Klk1b9, Kallikrein 1-related peptidase b9 in Mus musculus

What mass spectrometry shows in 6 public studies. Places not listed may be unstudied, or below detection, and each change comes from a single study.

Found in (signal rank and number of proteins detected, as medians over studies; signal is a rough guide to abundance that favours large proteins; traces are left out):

submandibular gland: rank 1 of 3600 (1 study)
saliva: rank 37 of 2700 (1 study)
tear fluid: rank 190 of 1100 (1 study)
oral lavage: rank 120 of 200 (1 study)
cerebral cortex: rank 4500 of 6800 (1 study)

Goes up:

tears of adult male mice | corneal abrasion (18 h) vs basal, in Pax6+/+ mice | quantified only in Male WT abraded (n=5)